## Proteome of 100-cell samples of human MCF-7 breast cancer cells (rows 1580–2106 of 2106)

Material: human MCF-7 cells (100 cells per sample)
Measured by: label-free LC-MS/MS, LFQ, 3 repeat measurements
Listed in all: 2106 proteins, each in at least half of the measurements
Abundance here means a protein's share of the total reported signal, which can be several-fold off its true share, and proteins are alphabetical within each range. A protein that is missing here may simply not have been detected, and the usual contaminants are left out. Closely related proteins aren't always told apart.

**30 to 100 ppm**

| Gene | Protein |
| --- | --- |
| ACAA1 | 3-ketoacyl-CoA thiolase, peroxisomal |
| ACAT1 | Acetyl-CoA acetyltransferase, mitochondrial |
| ACBD5 | Acyl-CoA-binding domain-containing protein 5 |
| ADNP | Activity-dependent neuroprotector homeobox protein |
| AFG3L2 | Mitochondrial inner membrane m-AAA protease component AFG3L2 |
| AK1 | Adenylate kinase isoenzyme 1 |
| AK3 | GTP:AMP phosphotransferase AK3, mitochondrial |
| ALDH16A1 | Aldehyde dehydrogenase family 16 member A1 |
| ANAPC5 | Anaphase-promoting complex subunit 5 |
| API5 | Apoptosis inhibitor 5 |
| ARHGAP35 | Rho GTPase-activating protein 35 |
| ARMC10 | Armadillo repeat-containing protein 10 |
| ATP1B3 | Sodium/potassium-transporting ATPase subunit beta-3 |
| ATP2B1/ATP2B4/ATP2B2 | Plasma membrane calcium-transporting ATPase 1 |
| ATP6V1C1 | V-type proton ATPase subunit C 1 |
| ATXN10 | Ataxin-10 |
| ATXN3 | Ataxin-3 |
| BABAM1 | BRISC and BRCA1-A complex member 1 |
| BAG5 | BAG family molecular chaperone regulator 5 |
| BRD2 | Bromodomain-containing protein 2 |
| CAP2 | Adenylyl cyclase-associated protein 2 |
| CARS1 | Cysteine--tRNA ligase, cytoplasmic |
| CASP7 | Caspase-7 |
| CCDC22 | Coiled-coil domain-containing protein 22 |
| CCDC47 | PAT complex subunit CCDC47 |
| CCNT1 | Cyclin-T1 |
| CDC16 | Cell division cycle protein 16 homolog |
| CEBPZ | CCAAT/enhancer-binding protein zeta |
| CELF1 | CUGBP Elav-like family member 1 |
| CFAP20 | Cilia- and flagella-associated protein 20 |
| CHMP4A | Charged multivesicular body protein 4a |
| CHORDC1 | Cysteine and histidine-rich domain-containing protein 1 |
| CLIP1 | CAP-Gly domain-containing linker protein 1 |
| CMTR1 | Cap-specific mRNA (nucleoside-2'-O-)-methyltransferase 1 |
| CNNM3 | Metal transporter CNNM3 |
| CNNM4 | Metal transporter CNNM4 |
| CNOT2 | CCR4-NOT transcription complex subunit 2 |
| CNP | 2',3'-cyclic-nucleotide 3'-phosphodiesterase |
| CNPY2 | Protein canopy homolog 2 |
| COG4 | Conserved oligomeric Golgi complex subunit 4 |
| COG6 | Conserved oligomeric Golgi complex subunit 6 |
| COG8 | Conserved oligomeric Golgi complex subunit 8 |
| COQ6 | Ubiquinone biosynthesis monooxygenase COQ6, mitochondrial |
| CPOX | Oxygen-dependent coproporphyrinogen-III oxidase, mitochondrial |
| CPSF7 | Cleavage and polyadenylation specificity factor subunit 7 |
| CRK | Adapter molecule crk |
| CRKL | Crk-like protein |
| CSTF2/CSTF2T | Cleavage stimulation factor subunit 2 |
| CUL4A | Cullin-4A |
| CWC27 | Spliceosome-associated protein CWC27 homolog |
| CWF19L1 | CWF19-like protein 1 |
| CYB5A | Cytochrome b5 |
| CYB5R1 | NADH-cytochrome b5 reductase 1 |
| DAD1 | Dolichyl-diphosphooligosaccharide--protein glycosyltransferase subunit DAD1 |
| DBR1 | Lariat debranching enzyme |
| DCAF13 | DDB1- and CUL4-associated factor 13 |
| DDB2 | DNA damage-binding protein 2 |
| DDX54 | ATP-dependent RNA helicase DDX54 |
| DICER1 | Endoribonuclease Dicer |
| DPYSL2 | Dihydropyrimidinase-related protein 2 |
| DSG2 | Desmoglein-2 |
| DYNC1LI2 | Cytoplasmic dynein 1 light intermediate chain 2 |
| EARS2 | Nondiscriminating glutamyl-tRNA synthetase EARS2, mitochondrial |
| EIPR1 | EARP and GARP complex-interacting protein 1 |
| ELAPOR1 | Endosome/lysosome-associated apoptosis and autophagy regulator 1 |
| ELP2 | Elongator complex protein 2 |
| EML2 | Echinoderm microtubule-associated protein-like 2 |
| ERO1A | ERO1-like protein alpha |
| EXOC3 | Exocyst complex component 3 |
| EXOC4 | Exocyst complex component 4 |
| EXOSC10 | Exosome complex component 10 |
| FAF2 | FAS-associated factor 2 |
| FKBP10 | Peptidyl-prolyl cis-trans isomerase FKBP10 |
| FKBP15 | FK506-binding protein 15 |
| FXR2 | RNA-binding protein FXR2 |
| GAR1 | H/ACA ribonucleoprotein complex subunit 1 |
| GCLM | Glutamate--cysteine ligase regulatory subunit |
| GLG1 | Golgi apparatus protein 1 |
| GLRX5 | Glutaredoxin-related protein 5, mitochondrial |
| GMPPA | Mannose-1-phosphate guanylyltransferase regulatory subunit alpha |
| GNA11/GNA14/GNAQ | Guanine nucleotide-binding protein subunit alpha-11 |
| GPHN | Gephyrin |
| GTF2F1 | General transcription factor IIF subunit 1 |
| GTF2F2 | General transcription factor IIF subunit 2 |
| GTF3C1 | General transcription factor 3C polypeptide 1 |
| GYS1 | Glycogen [starch] synthase, muscle |
| HAT1 | Histone acetyltransferase type B catalytic subunit |
| HGS | Hepatocyte growth factor-regulated tyrosine kinase substrate |
| HIBCH | 3-hydroxyisobutyryl-CoA hydrolase, mitochondrial |
| HIP1 | Huntingtin-interacting protein 1 |
| HLA-H/HLA-A | Putative HLA class I histocompatibility antigen, alpha chain H |
| INTS3 | Integrator complex subunit 3 |
| IPO11 | Importin-11 |
| ITPK1 | Inositol-tetrakisphosphate 1-kinase |
| LIMA1 | LIM domain and actin-binding protein 1 |
| LTN1 | E3 ubiquitin-protein ligase listerin |
| LYAR | Cell growth-regulating nucleolar protein |
| LYPLAL1 | Lysophospholipase-like protein 1 |
| MACROH2A2 | Core histone macro-H2A.2 |
| MAPK14 | Mitogen-activated protein kinase 14 |
| MCMBP | Mini-chromosome maintenance complex-binding protein |
| MDC1 | Mediator of DNA damage checkpoint protein 1 |
| MEMO1 | Protein MEMO1 |
| METTL1 | tRNA (guanine-N(7)-)-methyltransferase |
| MKI67 | Proliferation marker protein Ki-67 |
| MLEC | Malectin |
| MMS19 | MMS19 nucleotide excision repair protein homolog |
| MRI1 | Methylthioribose-1-phosphate isomerase |
| MVD | Diphosphomevalonate decarboxylase |
| NAA50 | N-alpha-acetyltransferase 50 |
| NACC1 | Nucleus accumbens-associated protein 1 |
| NADSYN1 | Glutamine-dependent NAD(+) synthetase |
| NAGK | N-acetyl-D-glucosamine kinase |
| NHLRC2 | NHL repeat-containing protein 2 |
| NMT1 | Glycylpeptide N-tetradecanoyltransferase 1 |
| NOC2L | Nucleolar complex protein 2 homolog |
| NUCB2 | Nucleobindin-2 |
| NUDT16L1 | Tudor-interacting repair regulator protein |
| NUDT4B/NUDT4/NUDT11/… | Diphosphoinositol polyphosphate phosphohydrolase NUDT4B |
| NUP54 | Nucleoporin p54 |
| OTUD6B | Deubiquitinase OTUD6B |
| P4HA1 | Prolyl 4-hydroxylase subunit alpha-1 |
| PAIP1 | Polyadenylate-binding protein-interacting protein 1 |
| PAK4 | Serine/threonine-protein kinase PAK 4 |
| PAPOLA | Poly(A) polymerase alpha |
| PCBD1 | Pterin-4-alpha-carbinolamine dehydratase |
| PDCD11 | Protein RRP5 homolog |
| PDHA1 | Pyruvate dehydrogenase E1 component subunit alpha, somatic form, mitochondrial |
| PELP1 | Proline-, glutamic acid- and leucine-rich protein 1 |
| PGM1 | Phosphoglucomutase-1 |
| PGP | Glycerol-3-phosphate phosphatase |
| PLIN3 | Perilipin-3 |
| PLOD3 | Multifunctional procollagen lysine hydroxylase and glycosyltransferase LH3 |
| PMM2 | Phosphomannomutase 2 |
| PMPCB | Mitochondrial-processing peptidase subunit beta |
| POLR2A | DNA-directed RNA polymerase II subunit RPB1 |
| PPCS | Phosphopantothenate--cysteine ligase |
| PPIH | Peptidyl-prolyl cis-trans isomerase H |
| PPIL4 | Peptidyl-prolyl cis-trans isomerase-like 4 |
| PPL | Periplakin |
| PPM1A | Protein phosphatase 1A |
| PPP1R7 | Protein phosphatase 1 regulatory subunit 7 |
| PPP3R1 | Calcineurin subunit B type 1 |
| PRIM1 | DNA primase small subunit |
| PRMT6 | Protein arginine N-methyltransferase 6 |
| PRP4K | Serine/threonine-protein kinase PRP4 homolog |
| PSMF1 | Proteasome inhibitor PI31 subunit |
| PTCD3 | Small ribosomal subunit protein mS39 |
| PTGR2 | Prostaglandin reductase 2 |
| PUM1 | Pumilio homolog 1 |
| PURA | Transcriptional activator protein Pur-alpha |
| RAB25 | Ras-related protein Rab-25 |
| RAB3GAP1 | Rab3 GTPase-activating protein catalytic subunit |
| RANBP2 | E3 SUMO-protein ligase RanBP2 |
| RAP1GDS1 | Rap1 GTPase-GDP dissociation stimulator 1 |
| RAP2C/RAP2B/RAP2A | Ras-related protein Rap-2c |
| RBM15 | RNA-binding protein 15 |
| RBM28 | RNA-binding protein 28 |
| RCOR1/RCOR3 | REST corepressor 1 |
| RFC3 | Replication factor C subunit 3 |
| RGS10 | Regulator of G-protein signaling 10 |
| RNF114 | E3 ubiquitin-protein ligase RNF114 |
| RNF213 | E3 ubiquitin-protein ligase RNF213 |
| RNPS1 | RNA-binding protein with serine-rich domain 1 |
| ROCK2 | Rho-associated protein kinase 2 |
| RPAP3 | RNA polymerase II-associated protein 3 |
| RPS15 | Small ribosomal subunit protein uS19 |
| RPS21 | Small ribosomal subunit protein eS21 |
| RRAS2 | Ras-related protein R-Ras2 |
| RRM2 | Ribonucleoside-diphosphate reductase subunit M2 |
| RRP1 | Ribosomal RNA processing protein 1 homolog A |
| SCAF8 | SR-related and CTD-associated factor 8 |
| SCFD1 | Sec1 family domain-containing protein 1 |
| SERBP1 | SERPINE1 mRNA-binding protein 1 |
| SIN3A | Paired amphipathic helix protein Sin3a |
| SKIC8 | Superkiller complex protein 8 |
| SLC39A6 | Zinc transporter ZIP6 |
| SMARCC2 | SWI/SNF complex subunit SMARCC2 |
| SNU13 | NHP2-like protein 1 |
| SPAG9 | C-Jun-amino-terminal kinase-interacting protein 4 |
| SRGAP2/SRGAP2B | SLIT-ROBO Rho GTPase-activating protein 2 |
| SRPK1 | SRSF protein kinase 1 |
| SRPK2 | SRSF protein kinase 2 |
| SRRM1 | Serine/arginine repetitive matrix protein 1 |
| SRSF5 | Serine/arginine-rich splicing factor 5 |
| STRN3 | Striatin-3 |
| STRN4 | Striatin-4 |
| STT3B | Dolichyl-diphosphooligosaccharide--protein glycosyltransferase subunit STT3B |
| TAOK3 | Serine/threonine-protein kinase TAO3 |
| TBC1D10B | TBC1 domain family member 10B |
| TBC1D9B | TBC1 domain family member 9B |
| TBL1XR1/TBL1Y/TBL1X | F-box-like/WD repeat-containing protein TBL1XR1 |
| TCF25 | Ribosome quality control complex subunit TCF25 |
| TCOF1 | Treacle protein |
| TES | Testin |
| THUMPD3 | tRNA (guanine(6)-N(2))-methyltransferase THUMP3 |
| TM9SF3 | Transmembrane 9 superfamily member 3 |
| TMEM43 | Transmembrane protein 43 |
| TPD52L2 | Tumor protein D54 |
| TPM1 | Tropomyosin alpha-1 chain |
| TPP1 | Tripeptidyl-peptidase 1 |
| TPP2 | Tripeptidyl-peptidase 2 |
| TRMT1 | tRNA (guanine(26)-N(2))-dimethyltransferase |
| TRMT1L | tRNA (guanine(27)-N(2))-dimethyltransferase |
| TSNAX | Translin-associated protein X |
| TSR1 | Pre-rRNA-processing protein TSR1 homolog |
| TWF2 | Twinfilin-2 |
| TXLNA | Alpha-taxilin |
| UBE2Z | Ubiquitin-conjugating enzyme E2 Z |
| UBE3A | Ubiquitin-protein ligase E3A |
| UBE4A | Ubiquitin conjugation factor E4 A |
| UCHL3 | Ubiquitin carboxyl-terminal hydrolase isozyme L3 |
| UFL1 | E3 UFM1-protein ligase 1 |
| UROD | Uroporphyrinogen decarboxylase |
| USP15 | Ubiquitin carboxyl-terminal hydrolase 15 |
| VASP | Vasodilator-stimulated phosphoprotein |
| VBP1 | Prefoldin subunit 3 |
| WASF2 | Actin-binding protein WASF2 |
| WASHC4 | WASH complex subunit 4 |
| WDR12 | Ribosome biogenesis protein WDR12 |
| WDR18 | WD repeat-containing protein 18 |
| WDR3 | WD repeat-containing protein 3 |
| WDR5 | WD repeat-containing protein 5 |
| WNK1 | Serine/threonine-protein kinase WNK1 |
| WRNIP1 | ATPase WRNIP1 |
| ZMYND8 | MYND-type zinc finger-containing chromatin reader ZMYND8 |
| ZNF622 | Cytoplasmic 60S subunit biogenesis factor ZNF622 |

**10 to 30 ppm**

| Symbol | Description |
| --- | --- |
| AAMP | Angio-associated migratory cell protein |
| AASDHPPT | L-aminoadipate-semialdehyde dehydrogenase-phosphopantetheinyl transferase |
| ABAT | 4-aminobutyrate aminotransferase, mitochondrial |
| ABHD12 | Lysophosphatidylserine lipase ABHD12 |
| ACAP2 | Arf-GAP with coiled-coil, ANK repeat and PH domain-containing protein 2 |
| ACSF2 | Medium-chain acyl-CoA ligase ACSF2, mitochondrial |
| ACY1 | Aminoacylase-1 |
| ADD1 | Alpha-adducin |
| ADD3 | Gamma-adducin |
| ADPRS | ADP-ribosylhydrolase ARH3 |
| AFG2A | ATPase family gene 2 protein homolog A |
| AGAP3 | Arf-GAP with GTPase, ANK repeat and PH domain-containing protein 3 |
| AGL | Glycogen debranching enzyme |
| AGO2 | Protein argonaute-2 |
| AKAP8L | A-kinase anchor protein 8-like |
| ANAPC7 | Anaphase-promoting complex subunit 7 |
| ANKFY1 | Rabankyrin-5 |
| ANKHD1/ANKRD17 | Ankyrin repeat and KH domain-containing protein 1 |
| APPL1 | DCC-interacting protein 13-alpha |
| ARFGAP1 | ADP-ribosylation factor GTPase-activating protein 1 |
| ARHGAP17 | Rho GTPase-activating protein 17 |
| ARIH1 | E3 ubiquitin-protein ligase ARIH1 |
| ARL8B/ARL8A | ADP-ribosylation factor-like protein 8B |
| ARMC6 | Armadillo repeat-containing protein 6 |
| ARPIN/AP3S2 | Arpin |
| ASF1A | Histone chaperone ASF1A |
| ASL | Argininosuccinate lyase |
| ATG3 | Ubiquitin-like-conjugating enzyme ATG3 |
| ATP1B1 | Sodium/potassium-transporting ATPase subunit beta-1 |
| ATP6V0A1 | V-type proton ATPase 116 kDa subunit a 1 |
| ATRX | Transcriptional regulator ATRX |
| ATXN2L | Ataxin-2-like protein |
| BAG2 | BAG family molecular chaperone regulator 2 |
| BAG3 | BAG family molecular chaperone regulator 3 |
| BAZ1B | Tyrosine-protein kinase BAZ1B |
| BCAM | Basal cell adhesion molecule |
| BCKDK | Branched-chain alpha-ketoacid dehydrogenase kinase |
| BPTF | Nucleosome-remodeling factor subunit BPTF |
| BROX | BRO1 domain-containing protein BROX |
| C8orf33 | UPF0488 protein C8orf33 |
| CAMK2G | Calcium/calmodulin-dependent protein kinase type II subunit gamma |
| CAPG | Macrophage-capping protein |
| CASQ2 | Calsequestrin-2 |
| CC2D1A | Coiled-coil and C2 domain-containing protein 1A |
| CCS | Copper chaperone for superoxide dismutase |
| CDC23 | Cell division cycle protein 23 homolog |
| CERT1 | Ceramide transfer protein |
| CGN | Cingulin |
| CIAO1 | Probable cytosolic iron-sulfur protein assembly protein CIAO1 |
| CLIC4 | Chloride intracellular channel protein 4 |
| CLMN | Calmin |
| CLPB | Mitochondrial disaggregase |
| CLPTM1 | Putative lipid scramblase CLPTM1 |
| CLPX | ATP-dependent clpX-like chaperone, mitochondrial |
| CMBL | Carboxymethylenebutenolidase homolog |
| CNOT11 | CCR4-NOT transcription complex subunit 11 |
| CNOT3 | CCR4-NOT transcription complex subunit 3 |
| COA3 | Cytochrome c oxidase assembly factor 3 homolog, mitochondrial |
| COLGALT1 | Procollagen galactosyltransferase 1 |
| COPS7B | COP9 signalosome complex subunit 7b |
| CPSF1 | Cleavage and polyadenylation specificity factor subunit 1 |
| CRNKL1 | Crooked neck-like protein 1 |
| CSTF3 | Cleavage stimulation factor subunit 3 |
| CTBP1 | C-terminal-binding protein 1 |
| CUL5 | Cullin-5 |
| DCTN3 | Dynactin subunit 3 |
| DDI2 | Protein DDI1 homolog 2 |
| DDX24 | ATP-dependent RNA helicase DDX24 |
| DDX27 | Probable ATP-dependent RNA helicase DDX27 |
| DDX47 | Probable ATP-dependent RNA helicase DDX47 |
| DENR | Density-regulated protein |
| DGKZ | Diacylglycerol kinase zeta |
| DHX16 | Pre-mRNA-splicing factor ATP-dependent RNA helicase DHX16 |
| DHX29 | ATP-dependent RNA helicase DHX29 |
| DHX38 | Pre-mRNA-splicing factor ATP-dependent RNA helicase PRP16 |
| DNAJB6 | DnaJ homolog subfamily B member 6 |
| DNAJC13 | DnaJ homolog subfamily C member 13 |
| DNTTIP2 | Deoxynucleotidyltransferase terminal-interacting protein 2 |
| DRAP1 | Dr1-associated corepressor |
| EEF1AKMT4/EEF1AKMT4-ECE2 | EEF1A lysine methyltransferase 4 |
| EIF2B4 | Translation initiation factor eIF2B subunit delta |
| ELAC2 | Zinc phosphodiesterase ELAC protein 2 |
| EMC2 | ER membrane protein complex subunit 2 |
| EML3 | Echinoderm microtubule-associated protein-like 3 |
| ESR1 | Estrogen receptor |
| EWSR1 | RNA-binding protein EWS |
| EXOC1 | Exocyst complex component 1 |
| EXOC8 | Exocyst complex component 8 |
| EXOSC6 | Exosome complex component MTR3 |
| FAF1 | FAS-associated factor 1 |
| FAHD2A/FAHD2B | Oxaloacetate tautomerase FAHD2A, mitochondrial |
| FAM234A | Protein FAM234A |
| FANCD2 | Fanconi anemia group D2 protein |
| FANCI | Fanconi anemia group I protein |
| FKBP5 | Peptidyl-prolyl cis-trans isomerase FKBP5 |
| FLOT1 | Flotillin-1 |
| FMR1 | Fragile X messenger ribonucleoprotein 1 |
| FN3KRP | Ketosamine-3-kinase |
| GABPA | GA-binding protein alpha chain |
| GATAD2A | Transcriptional repressor p66-alpha |
| GET4 | Golgi to ER traffic protein 4 homolog |
| GIGYF2 | GRB10-interacting GYF protein 2 |
| GLB1 | Beta-galactosidase |
| GMDS | GDP-mannose 4,6 dehydratase |
| GOLGA2 | Golgin subfamily A member 2 |
| GOLGB1 | Golgin subfamily B member 1 |
| GRSF1 | G-rich sequence factor 1 |
| GRWD1 | Glutamate-rich WD repeat-containing protein 1 |
| GSK3B | Glycogen synthase kinase-3 beta |
| GTF3C5 | General transcription factor 3C polypeptide 5 |
| HEBP1 | Heme-binding protein 1 |
| HECTD1 | E3 ubiquitin-protein ligase HECTD1 |
| HELLS | Lymphoid-specific helicase |
| HERC4 | Probable E3 ubiquitin-protein ligase HERC4 |
| HEXB | Beta-hexosaminidase subunit beta |
| HIP1R | Huntingtin-interacting protein 1-related protein |
| HLTF | Helicase-like transcription factor |
| HMGCS1 | Hydroxymethylglutaryl-CoA synthase, cytoplasmic |
| HMOX2 | Heme oxygenase 2 |
| HOOK1 | Protein Hook homolog 1 |
| HOOK2 | Protein Hook homolog 2 |
| HPF1 | Histone PARylation factor 1 |
| HYPK | Huntingtin-interacting protein K |
| IGSF3 | Immunoglobulin superfamily member 3 |
| ITPR3 | Inositol 1,4,5-trisphosphate-gated calcium channel ITPR3 |
| IWS1 | Protein IWS1 homolog |
| KIF11 | Kinesin-like protein KIF11 |
| KIF2A | Kinesin-like protein KIF2A |
| KLC2 | Kinesin light chain 2 |
| KPNA6/KPNA5 | Importin subunit alpha-7 |
| L1RE1 | LINE-1 retrotransposable element ORF1 protein |
| LEMD2 | LEM domain-containing protein 2 |
| LIN7C/LIN7B/LIN7A | Protein lin-7 homolog C |
| LLGL1 | Lethal(2) giant larvae protein homolog 1 |
| LRWD1 | Leucine-rich repeat and WD repeat-containing protein 1 |
| LSG1 | Large subunit GTPase 1 homolog |
| LSM6 | U6 snRNA-associated Sm-like protein LSm6 |
| MAGED2 | Melanoma-associated antigen D2 |
| MAP2K1 | Dual specificity mitogen-activated protein kinase kinase 1 |
| MAPK9 | Mitogen-activated protein kinase 9 |
| MARK2 | Serine/threonine-protein kinase MARK2 |
| MBOAT7 | Membrane-bound acylglycerophosphatidylinositol O-acyltransferase MBOAT7 |
| MESD | LRP chaperone MESD |
| MFAP1 | Microfibrillar-associated protein 1 |
| MORC2 | ATPase MORC2 |
| MRPL19 | Large ribosomal subunit protein bL19m |
| MRPL39 | Large ribosomal subunit protein mL39 |
| MRPS23 | Small ribosomal subunit protein mS23 |
| MTA1 | Metastasis-associated protein MTA1 |
| NCLN | BOS complex subunit NCLN |
| NCOA5 | Nuclear receptor coactivator 5 |
| NDRG1 | Protein NDRG1 |
| NDRG3 | Protein NDRG3 |
| NDUFB11 | NADH dehydrogenase [ubiquinone] 1 beta subcomplex subunit 11, mitochondrial |
| NDUFV2 | NADH dehydrogenase [ubiquinone] flavoprotein 2, mitochondrial |
| NELFE | Negative elongation factor E |
| NEMF | Ribosome quality control complex subunit NEMF |
| NIPSNAP3A/NIPSNAP3B | Protein NipSnap homolog 3A |
| NKRF | NF-kappa-B-repressing factor |
| NNT | NAD(P) transhydrogenase, mitochondrial |
| NOB1 | RNA-binding protein NOB1 |
| NOM1 | Nucleolar MIF4G domain-containing protein 1 |
| NOP14 | Nucleolar protein 14 |
| NSFL1C | NSFL1 cofactor p47 |
| NUP107 | Nuclear pore complex protein Nup107 |
| NUP214 | Nuclear pore complex protein Nup214 |
| NUP62 | Nuclear pore glycoprotein p62 |
| NUP85 | Nuclear pore complex protein Nup85 |
| NUP88 | Nuclear pore complex protein Nup88 |
| NXF1 | Nuclear RNA export factor 1 |
| OARD1 | ADP-ribose glycohydrolase OARD1 |
| OCLN | Occludin |
| OCRL | Inositol polyphosphate 5-phosphatase OCRL |
| OGT | UDP-N-acetylglucosamine--peptide N-acetylglucosaminyltransferase 110 kDa subunit |
| OSBPL9 | Oxysterol-binding protein-related protein 9 |
| PACS1 | Phosphofurin acidic cluster sorting protein 1 |
| PACSIN1 | Protein kinase C and casein kinase substrate in neurons protein 1 |
| PAFAH1B1 | Platelet-activating factor acetylhydrolase IB subunit beta |
| PANK4 | 4'-phosphopantetheine phosphatase |
| PARN | Poly(A)-specific ribonuclease PARN |
| PC | Pyruvate carboxylase, mitochondrial |
| PCYOX1 | Prenylcysteine oxidase 1 |
| PCYT2 | Ethanolamine-phosphate cytidylyltransferase |
| PDCL | Phosducin-like protein |
| PDLIM1 | PDZ and LIM domain protein 1 |
| PDLIM7 | PDZ and LIM domain protein 7 |
| PGM3 | Phosphoacetylglucosamine mutase |
| PI4KB | Phosphatidylinositol 4-kinase beta |
| PICALM | Phosphatidylinositol-binding clathrin assembly protein |
| PIH1D1 | PIH1 domain-containing protein 1 |
| PIK3R2 | Phosphatidylinositol 3-kinase regulatory subunit beta |
| PIR | Pirin |
| PITPNA | Phosphatidylinositol transfer protein alpha isoform |
| PLEKHA6 | Pleckstrin homology domain-containing family A member 6 |
| PLEKHF2 | Pleckstrin homology domain-containing family F member 2 |
| PLRG1 | Pleiotropic regulator 1 |
| PNKP | Bifunctional polynucleotide phosphatase/kinase |
| PNO1 | RNA-binding protein PNO1 |
| PNPT1 | Polyribonucleotide nucleotidyltransferase 1, mitochondrial |
| POGZ | Pogo transposable element with ZNF domain |
| POLR2C | DNA-directed RNA polymerase II subunit RPB3 |
| POLR3A | DNA-directed RNA polymerase III subunit RPC1 |
| PPAN | Suppressor of SWI4 1 homolog |
| PPFIA1 | Liprin-alpha-1 |
| PPIL2 | RING-type E3 ubiquitin-protein ligase PPIL2 |
| PPP1R12A | Protein phosphatase 1 regulatory subunit 12A |
| PPP1R9B | Neurabin-2 |
| PPWD1 | Peptidylprolyl isomerase domain and WD repeat-containing protein 1 |
| PSAT1 | Phosphoserine aminotransferase |
| PTGFRN | Prostaglandin F2 receptor negative regulator |
| PTGR1 | Prostaglandin reductase 1 |
| PTPN2 | Tyrosine-protein phosphatase non-receptor type 2 |
| RAB3GAP2 | Rab3 GTPase-activating protein non-catalytic subunit |
| RAB5B | Ras-related protein Rab-5B |
| RABEP2 | Rab GTPase-binding effector protein 2 |
| RABGGTA | Geranylgeranyl transferase type-2 subunit alpha |
| RABL3 | Rab-like protein 3 |
| RACGAP1 | Rac GTPase-activating protein 1 |
| RBBP5 | Retinoblastoma-binding protein 5 |
| RBM10 | RNA-binding protein 10 |
| RDX | Radixin |
| REEP6 | Receptor expression-enhancing protein 6 |
| REL | Proto-oncogene c-Rel |
| RELCH | RAB11-binding protein RELCH |
| REPIN1 | DNA-binding protein REPIN1 |
| RFC1 | Replication factor C subunit 1 |
| RIOX1 | Ribosomal oxygenase 1 |
| ROCK1 | Rho-associated protein kinase 1 |
| RPRD2 | Regulation of nuclear pre-mRNA domain-containing protein 2 |
| RRP15 | RRP15-like protein |
| SAMHD1 | Deoxynucleoside triphosphate triphosphohydrolase SAMHD1 |
| SCP2 | Sterol carrier protein 2 |
| SDF4 | 45 kDa calcium-binding protein |
| SDSL | Serine dehydratase-like |
| SEC24A | Protein transport protein Sec24A |
| SEH1L | Nucleoporin SEH1 |
| SGTA | Small glutamine-rich tetratricopeptide repeat-containing protein alpha |
| SH3BP1/BARGIN | SH3 domain-binding protein 1 |
| SIRT5 | NAD-dependent protein deacylase sirtuin-5, mitochondrial |
| SKIC3 | Superkiller complex protein 3 |
| SLC27A2 | Long-chain fatty acid transport protein 2 |
| SLIRP | SRA stem-loop-interacting RNA-binding protein, mitochondrial |
| SLK | STE20-like serine/threonine-protein kinase |
| SPCS2 | Signal peptidase complex subunit 2 |
| SPOUT1 | 28S rRNA (uridine-N(3))-methyltransferase |
| SPTLC1 | Serine palmitoyltransferase 1 |
| SRC | Proto-oncogene tyrosine-protein kinase Src |
| STAMBP | STAM-binding protein |
| STX4 | Syntaxin-4 |
| STX5 | Syntaxin-5 |
| SURF6 | Surfeit locus protein 6 |
| SYAP1 | Synapse-associated protein 1 |
| SYMPK | Symplekin |
| TBC1D10A | TBC1 domain family member 10A |
| TBCA | Tubulin-specific chaperone A |
| TBL3 | Transducin beta-like protein 3 |
| TELO2 | Telomere length regulation protein TEL2 homolog |
| TERF2IP | Telomeric repeat-binding factor 2-interacting protein 1 |
| TFAM | Transcription factor A, mitochondrial |
| TGOLN2 | Trans-Golgi network integral membrane protein 2 |
| THOC2 | THO complex subunit 2 |
| TIMELESS | Protein timeless homolog |
| TJP3 | Tight junction protein ZO-3 |
| TLE3 | Transducin-like enhancer protein 3 |
| TMED1 | Transmembrane emp24 domain-containing protein 1 |
| TMED8 | Protein TMED8 |
| TMEM97 | Sigma intracellular receptor 2 |
| TNKS1BP1 | 182 kDa tankyrase-1-binding protein |
| TP53BP1 | TP53-binding protein 1 |
| TRAPPC3 | Trafficking protein particle complex subunit 3 |
| TRMT6 | tRNA (adenine(58)-N(1))-methyltransferase non-catalytic subunit TRM6 |
| TSG101 | Tumor susceptibility gene 101 protein |
| TUBGCP2 | Gamma-tubulin complex component 2 |
| UBFD1 | Ubiquitin domain-containing protein UBFD1 |
| UBR5 | E3 ubiquitin-protein ligase UBR5 |
| UCK2 | Uridine-cytidine kinase 2 |
| UQCRB | Cytochrome b-c1 complex subunit 7 |
| USP47 | Ubiquitin carboxyl-terminal hydrolase 47 |
| VAC14 | Protein VAC14 homolog |
| VAT1 | Synaptic vesicle membrane protein VAT-1 homolog |
| VPS16 | Vacuolar protein sorting-associated protein 16 homolog |
| VPS26B | Vacuolar protein sorting-associated protein 26B |
| VTI1B | Vesicle transport through interaction with t-SNAREs homolog 1B |
| WBP11 | WW domain-binding protein 11 |
| WDR36 | WD repeat-containing protein 36 |
| WDR43 | WD repeat-containing protein 43 |
| WTAP | Pre-mRNA-splicing regulator WTAP |
| XAB2 | Pre-mRNA-splicing factor SYF1 |
| YBX2 | Y-box-binding protein 2 |
| ZC3H11A | Zinc finger CCCH domain-containing protein 11A |
| ZMYM2 | Zinc finger MYM-type protein 2 |
| ZNF24 | Zinc finger protein 24 |
| ZNF687 | Zinc finger protein 687 |
| ZPR1 | Zinc finger protein ZPR1 |

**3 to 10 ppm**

| Symbol | Description |
| --- | --- |
| FABP3 | Fatty acid-binding protein, heart |
| MYO1B | Unconventional myosin-Ib |
| PKN1 | Serine/threonine-protein kinase N1 |
| PSMG2 | Proteasome assembly chaperone 2 |
| TTF2 | Transcription termination factor 2 |
| UBE2S | Ubiquitin-conjugating enzyme E2 S |